== Homo sapiens MYCBP-associated protein (MYCBPAP) ==

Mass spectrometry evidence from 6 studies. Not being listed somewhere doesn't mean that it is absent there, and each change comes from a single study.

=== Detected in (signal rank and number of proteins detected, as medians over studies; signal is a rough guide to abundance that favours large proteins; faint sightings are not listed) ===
sperm	rank 1800 of 4500 (4 studies, 1500 to 2700)
testis	rank 2900 of 5700 (1 study)

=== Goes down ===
human NCI-H1944 lung adenocarcinoma cells | IFN-γ (48 h) vs no IFN-γ, both with PTP4A1 siRNA | 1.3× (n=3)